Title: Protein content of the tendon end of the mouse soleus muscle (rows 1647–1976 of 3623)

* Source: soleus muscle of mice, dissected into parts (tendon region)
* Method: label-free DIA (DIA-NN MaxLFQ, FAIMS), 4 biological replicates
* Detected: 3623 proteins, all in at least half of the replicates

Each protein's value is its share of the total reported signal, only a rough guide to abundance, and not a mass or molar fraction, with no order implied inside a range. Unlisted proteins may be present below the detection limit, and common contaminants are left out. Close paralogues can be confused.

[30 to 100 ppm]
Acetoacetyl-CoA synthetase (Aacs); AP2-associated protein kinase 1 (Aak1); Mitochondrial potassium channel ATP-binding subunit (Abcb8); ATP-binding cassette sub-family E member 1 (Abce1); Abl interactor 1 (Abi1); Aggrecan core protein (Acan); Golgi resident protein GCP60 (Acbd3); Apoptotic chromatin condensation inducer in the nucleus (Acin1); Acyl-coenzyme A synthetase ACSM3, mitochondrial (Acsm3); Acetyl-coenzyme A synthetase 2-like, mitochondrial (Acss1); Alpha-centractin (Actr1a); All-trans-retinol dehydrogenase [NAD(+)] ADH7 (Adh7); Hydroxyacid-oxoacid transhydrogenase, mitochondrial (Adhfe1); Adiponectin (Adipoq); Acylglycerol kinase, mitochondrial (Agk); 1-acyl-sn-glycerol-3-phosphate acyltransferase gamma (Agpat3); S-adenosylhomocysteine hydrolase-like protein 1 (Ahcyl1).
Alpha-2-HS-glycoprotein (Ahsg); Aminoacyl tRNA synthase complex-interacting multifunctional protein 2 (Aimp2); Adenylate kinase 4, mitochondrial (Ak4); RAC-beta serine/threonine-protein kinase (Akt2); Delta-1-pyrroline-5-carboxylate synthase (Aldh18a1); Aldehyde dehydrogenase, cytosolic 1 (Aldh1a7); Aldehyde dehydrogenase family 3 member B2 (Aldh3b2); Ankyrin-2 (Ank2); AP-1 complex subunit sigma-2 (Ap1s2); AP-3 complex subunit beta-1 (Ap3b1); ADP-ribosylation factor 5 (Arf5); Rho guanine nucleotide exchange factor 7 (Arhgef7); Actin-related protein 2/3 complex subunit 1A (Arpc1a); Arpin (Arpin); Acid ceramidase (Asah1); Argininosuccinate synthase (Ass1); Cyclic AMP-dependent transcription factor ATF-1 (Atf1/Creb1).
Ubiquitin-like-conjugating enzyme ATG3 (Atg3); ATP synthase F(0) complex subunit f, mitochondrial (Atp5mf); ATP synthase F(0) complex subunit k, mitochondrial (Atp5mk); V-type proton ATPase subunit C 1 (Atp6v1c1); Ataxin-2-like protein (Atxn2l); Complement component C8 alpha chain (C8a); Calcium-binding protein 39-like (Cab39l); Voltage-dependent L-type calcium channel subunit alpha-1S (Cacna1s); Calpain-3 (Capn3); Calcium-regulated heat stable protein 1 (Carhsp1); Peripheral plasma membrane protein CASK (Cask); Caskin-2 (Caskin2); 3-oxoacyl-[acyl-carrier-protein] reductase (Cbr4); Chromobox protein homolog 3 (Cbx3); Cell cycle and apoptosis regulator protein 2 (Ccar2); CD109 antigen (Cd109); CD2-associated protein (Cd2ap).
Cell division cycle 5-like protein (Cdc5l); CDK5 regulatory subunit-associated protein 3 (Cdk5rap3); CUGBP Elav-like family member 1 (Celf1); Complement factor I (Cfi); Choline dehydrogenase, mitochondrial (Chdh); Charged multivesicular body protein 1B2 (Chmp1b2); Charged multivesicular body protein 5 (Chmp5); CDGSH iron-sulfur domain-containing protein 2 (Cisd2); C-type lectin domain family 3 member A (Clec3a); N-acylneuraminate cytidylyltransferase (Cmas); COX assembly mitochondrial protein 2 homolog (Cmc2); Cytochrome c oxidase assembly factor 7 (Coa7); Collectin-12 (Colec12); Procollagen galactosyltransferase 1 (Colgalt1); Catechol O-methyltransferase (Comt); COP9 signalosome complex subunit 4 (Cops4); Ceruloplasmin (Cp).
Copine-2 (Cpne2); Cleavage and polyadenylation specificity factor subunit 7 (Cpsf7); Exportin-2 (Cse1l); Casein kinase II subunit beta (Csnk2b); Cystatin-B (Cstb); Catenin beta-1 (Ctnnb1); Cathepsin B (Ctsb); Cullin-3 (Cul3); Cytoplasmic FMR1-interacting protein 1 (Cyfip1); Sterol 26-hydroxylase, mitochondrial (Cyp27a1); Drebrin (Dbn1); DDB1- and CUL4-associated factor 7 (Dcaf7); Dynactin subunit 4 (Dctn4); Protein DDI1 homolog 2 (Ddi2); Nucleolar RNA helicase 2 (Ddx21); ATP-dependent RNA helicase DDX3X (Ddx3x); Probable ATP-dependent RNA helicase DDX6 (Ddx6).
Dihydroorotate dehydrogenase (quinone), mitochondrial (Dhodh); Protein diaphanous homolog 1 (Diaph1); ATP synthase subunit s, mitochondrial (Dmac2l); DnaJ homolog subfamily A member 3, mitochondrial (Dnaja3); DnaJ homolog subfamily C member 10 (Dnajc10); Mitochondrial import inner membrane translocase subunit TIM14 (Dnajc19); Dynamin-1 (Dnm1); Protein dpy-30 homolog (Dpy30); Cytoplasmic dynein 1 light intermediate chain 1 (Dync1li1); Dynein light chain 2, cytoplasmic (Dynll2); Dynein light chain roadblock-type 1 (Dynlrb1); Proteasome adapter and scaffold protein ECM29 (Ecpas); Eukaryotic translation elongation factor 1 epsilon-1 (Eef1e1); Epidermal growth factor receptor (Egfr); EH domain-binding protein 1-like protein 1 (Ehbp1l1); Eukaryotic translation initiation factor 1 (Eif1/Eif1b); Eukaryotic translation initiation factor 2 subunit 3, Y-linked (Eif2s3y).
Eukaryotic translation initiation factor 3 subunit B (Eif3b); ER membrane protein complex subunit 1 (Emc1); Emerin (Emd); Bis(5'-adenosyl)-triphosphatase enpp4 (Enpp4); Alpha-endosulfine (Ensa); Epidermal growth factor receptor substrate 15-like 1 (Eps15l1); FAS-associated factor 1 (Faf1); F-box/WD repeat-containing protein 10 (Fbxw10); Peptidyl-prolyl cis-trans isomerase FKBP7 (Fkbp7); Peptidyl-prolyl cis-trans isomerase FKBP9 (Fkbp9); Gamma-aminobutyric acid receptor-associated protein (Gabarap); Galactose mutarotase (Galm); Polypeptide N-acetylgalactosaminyltransferase 2 (Galnt2); Glutamine--fructose-6-phosphate aminotransferase [isomerizing] 2 (Gfpt2); GMP synthase [glutamine-hydrolyzing] (Gmps); Golgi integral membrane protein 4 (Golim4); Glypican-1 (Gpc1).
Glypican-4 (Gpc4); Glycerol-3-phosphate dehydrogenase 1-like protein (Gpd1l); Gephyrin (Gphn); Phosphatidylinositol-glycan-specific phospholipase D (Gpld1); H-2 class I histocompatibility antigen, K-B alpha chain (H2-K1); Beta-hexosaminidase subunit beta (Hexb); Porphobilinogen deaminase (Hmbs); Heterogeneous nuclear ribonucleoprotein U-like protein 1 (Hnrnpul1); Protein Hook homolog 3 (Hook3); Haptoglobin (Hp); Hypoxanthine-guanine phosphoribosyltransferase (Hprt1); Iron-sulfur cluster co-chaperone protein HscB (Hscb); 11-beta-hydroxysteroid dehydrogenase 1 (Hsd11b1); (3R)-3-hydroxyacyl-CoA dehydrogenase (Hsd17b8); E3 ubiquitin-protein ligase HUWE1 (Huwe1); Inhibitor of nuclear factor kappa-B kinase-interacting protein (Ikbip); Inositol monophosphatase 1 (Impa1).
Integrin beta-4 (Itgb4); Integral membrane protein 2B (Itm2b); Intersectin-1 (Itsn1); Junctophilin-1 (Jph1); 3-ketodihydrosphingosine reductase (Kdsr); Kinesin-1 heavy chain (Kif5b); Plasma kallikrein (Klkb1); Importin subunit alpha-5 (Kpna1); Leukemia inhibitory factor receptor (Lifr); U6 snRNA-associated Sm-like protein LSm7 (Lsm7); Latent-transforming growth factor beta-binding protein 2 (Ltbp2); Lymphatic vessel endothelial hyaluronic acid receptor 1 (Lyve1); Microtubule-actin cross-linking factor 1, isoforms 1/2/3/4 (Macf1); Core histone macro-H2A.2 (Macroh2a2); Microtubule-associated protein 2 (Map2); Mitogen-activated protein kinase 14 (Mapk14); Matrilin-2 (Matn2).
Malignant T-cell-amplified sequence 1 (Mcts1); Magnesium-dependent phosphatase 1 (Mdp1); LRP chaperone MESD (Mesd); Transport and Golgi organization protein 1 homolog (Mia3); Calcium uptake protein 1, mitochondrial (Micu1); Neprilysin (Mme); Methylthioribose-1-phosphate isomerase (Mri1); Large ribosomal subunit protein bL21m (Mrpl21); Large ribosomal subunit protein uL3m (Mrpl3); Small ribosomal subunit protein mS31 (Mrps31); Mitochondrial carrier homolog 1 (Mtch1); Mitochondrial transcription rescue factor 1 (Mtres1); Matrix-remodeling-associated protein 7 (Mxra7); Myosin-14 (Myh14); Unconventional myosin-Ib (Myo1b); Unconventional myosin-VI (Myo6); Myozenin-3 (Myoz3).
Alpha-N-acetylgalactosaminidase (Naga); Neural cell adhesion molecule 1 (Ncam1); Neutral cholesterol ester hydrolase 1 (Nceh1); Complex I intermediate-associated protein 30, mitochondrial (Ndufaf1); NADH dehydrogenase [ubiquinone] 1 alpha subcomplex assembly factor 2 (Ndufaf2); NADH dehydrogenase [ubiquinone] iron-sulfur protein 7, mitochondrial (Ndufs7); Nuclear factor 1 C-type (Nfic); H/ACA ribonucleoprotein complex subunit 2 (Nhp2); Nidogen-2 (Nid2); NLR family member X1 (Nlrx1); Nuclear protein localization protein 4 homolog (Nploc4); Ribosyldihydronicotinamide dehydrogenase [quinone] (Nqo2); Nuclear pore complex protein Nup93 (Nup93); Opioid growth factor receptor (Ogfr); Osteomodulin (Omd); Ubiquitin thioesterase OTUB1 (Otub1); Ig lambda-1 chain V region (P01723).
Platelet-activating factor acetylhydrolase IB subunit alpha2 (Pafah1b2); PALM2-AKAP2 fusion protein (Pakap); Protein-L-isoaspartate O-methyltransferase domain-containing protein 1 (Pcmtd1); Choline-phosphate cytidylyltransferase A (Pcyt1a); Programmed cell death protein 5 (Pdcd5); Phosducin-like protein 3 (Pdcl3); [Pyruvate dehydrogenase (acetyl-transferring)] kinase isozyme 1, mitochondrial (Pdk1); PGC-1 and ERR-induced regulator in muscle protein 1 (Perm1); Peroxisomal membrane protein PEX14 (Pex14); Serine/threonine-protein phosphatase PGAM5, mitochondrial (Pgam5); Phosphoacetylglucosamine mutase (Pgm3); PHD finger-like domain-containing protein 5A (Phf5a); Phosphatidylinositol 4-kinase type 2-alpha (Pi4k2a); Perilipin-3 (Plin3); Phospholipid phosphatase 1 (Plpp1); Phospholipid transfer protein (Pltp); Phosphomannomutase 2 (Pmm2).
Mitochondrial-processing peptidase subunit alpha (Pmpca); Inorganic pyrophosphatase 2, mitochondrial (Ppa2); Prolyl endopeptidase (Prep); 5'-AMP-activated protein kinase catalytic subunit alpha-1 (Prkaa1); Ribose-phosphate pyrophosphokinase 1 (Prps1); Phosphoribosyl pyrophosphate synthase-associated protein 1 (Prpsap1); Exopolyphosphatase PRUNE1 (Prune1); Prostamide/prostaglandin F synthase (Prxl2b); PC4 and SFRS1-interacting protein (Psip1); Proteasome activator complex subunit 3 (Psme3); Protein tyrosine phosphatase type IVA 2 (Ptp4a2); Serine/threonine-protein phosphatase 2A activator (Ptpa); Tyrosine-protein phosphatase non-receptor type 1 (Ptpn1); Poly(U)-binding-splicing factor PUF60 (Puf60); Rab11 family-interacting protein 5 (Rab11fip5); Ras-related protein Rab-21 (Rab21); Ras-related protein Rab-23 (Rab23).
Ras-related protein Rab-5C (Rab5c); Geranylgeranyl transferase type-2 subunit alpha (Rabggta); Ran-specific GTPase-activating protein (Ranbp1); Ran GTPase-activating protein 1 (Rangap1); RNA binding protein fox-1 homolog 2 (Rbfox2); Splicing factor 45 (Rbm17); Oligoribonuclease, mitochondrial (Rexo2); Regulator of microtubule dynamics protein 3 (Rmdn3); Protein XRP2 (Rp2); Large ribosomal subunit protein uL6 (Rpl9); Protein S100-A11 (S100a11); Protein S100-A6 (S100a6); SEC23-interacting protein (Sec23ip); Protein transport protein Sec61 subunit beta (Sec61b); Selenoprotein P (Selenop); Selenide, water dikinase 1 (Sephs1); Septin-9 (Septin9).
Splicing factor 1 (Sf1); Splicing factor 3A subunit 2 (Sf3a2); Splicing factor 3A subunit 3 (Sf3a3); Splicing factor 3B subunit 1 (Sf3b1); Splicing factor 3B subunit 6 (Sf3b6); Gamma-sarcoglycan (Sgcg); NAD-dependent protein deacylase sirtuin-5, mitochondrial (Sirt5); Long-chain fatty acid transport protein 1 (Slc27a1); Sodium/hydrogen exchanger 9 (Slc9a9); U2 small nuclear ribonucleoprotein A' (Snrpa1); Signal peptidase complex subunit 3 (Spcs3); Signal peptide peptidase-like 2A (Sppl2a); Signal recognition particle subunit SRP54 (Srp54); Signal recognition particle receptor subunit alpha (Srpra); Serrate RNA effector molecule homolog (Srrt); Soluble scavenger receptor cysteine-rich domain-containing protein SSC5D (Ssc5d); Translocon-associated protein subunit gamma (Ssr3).
Hsc70-interacting protein (St13); SH3 and cysteine-rich domain-containing protein 3 (Stac3); Serine-threonine kinase receptor-associated protein (Strap); Syntaxin-binding protein 1 (Stxbp1); Syntaxin-binding protein 6 (Stxbp6); Protein SGT1 homolog (Sugt1); Surfeit locus protein 1 (Surf1); Transforming acidic coiled-coil-containing protein 2 (Tacc2); Tubulin-specific chaperone A (Tbca); Tubulin-folding cofactor B (Tbcb); Telethonin (Tcap); Testis-expressed protein 2 (Tex2); Mitochondrial import inner membrane translocase subunit TIM50 (Timm50); Transmembrane 9 superfamily member 2 (Tm9sf2); Translation machinery-associated protein 7 (Tma7); Calcium load-activated calcium channel (Tmco1); Transmembrane emp24 domain-containing protein 2 (Tmed2).
Transmembrane protein 106B (Tmem106b); Transmembrane protein 65 (Tmem65); Tenascin-N (Tnn); Transportin-1 (Tnpo1); DNA topoisomerase 2-beta (Top2b); Nucleoprotein TPR (Tpr); Tumor protein p63-regulated gene 1-like protein (Tprg1l); Trafficking protein particle complex subunit 2-like protein (Trappc2l); Trafficking protein particle complex subunit 4 (Trappc4); Tubulin alpha-8 chain (Tuba8); Gamma-tubulin complex component 3 (Tubgcp3); Thioredoxin reductase 2, mitochondrial (Txnrd2); SUMO-activating enzyme subunit 2 (Uba2); Ubiquitin carboxyl-terminal hydrolase isozyme L3 (Uchl3); Ubiquitin carboxyl-terminal hydrolase isozyme L5 (Uchl5); Ubiquitin recognition factor in ER-associated degradation protein 1 (Ufd1); Cytochrome b-c1 complex subunit 9 (Uqcr10).
Vacuolar protein sorting-associated protein 26A (Vps26a); Actin-binding protein WASF2 (Wasf2); Actin nucleation-promoting factor WASL (Wasl); WD repeat-containing protein 82 (Wdr82); Wolframin (Wfs1); Synaptobrevin homolog YKT6 (Ykt6).

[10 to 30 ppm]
Broad substrate specificity ATP-binding cassette transporter ABCG2 (Abcg2); Isoaspartyl peptidase/L-asparaginase (Asrgl1); Dehydrogenase/reductase SDR family member 6 (Bdh2); eIF5-mimic protein 1 (Bzw2); Caprin-1 (Caprin1); Cadherin-11 (Cdh11); Inactive carboxypeptidase-like protein X2 (Cpxm2); Cathepsin S (Ctss); Cullin-4A (Cul4a); Disks large homolog 1 (Dlg1); DnaJ homolog subfamily C member 11 (Dnajc11); Dystonin (Dst); Dysferlin (Dysf); Echinoderm microtubule-associated protein-like 1 (Eml1); Endoplasmic reticulum-Golgi intermediate compartment protein 3 (Ergic3); Fibulin-5 (Fbln5); Peptidyl-prolyl cis-trans isomerase FKBP2 (Fkbp2); Peptidyl-prolyl cis-trans isomerase FKBP5 (Fkbp5); Guanine nucleotide-binding protein G(I)/G(S)/G(O) subunit gamma-12 (Gng12); Golgin subfamily A member 2 (Golga2); Inosine-5'-monophosphate dehydrogenase 2 (Impdh2); Myeloid cell nuclear differentiation antigen-like protein (Mndal); Mitochondrial carrier homolog 2 (Mtch2); Cytochrome c oxidase subunit 2 (Mtco2); Neurolysin, mitochondrial (Nln); Peflin (Pef1); Phosphatidylinositol 5-phosphate 4-kinase type-2 beta (Pip4k2b); cAMP-dependent protein kinase catalytic subunit alpha (Prkaca); Pyrroline-5-carboxylate reductase 2 (Pycr2).
mRNA export factor (Rae1); RNA-binding protein 8A (Rbm8a); Refilin-B (Rflnb); Secernin-3 (Scrn3); Syntaxin-17 (Stx17); Trafficking protein particle complex subunit 12 (Trappc12).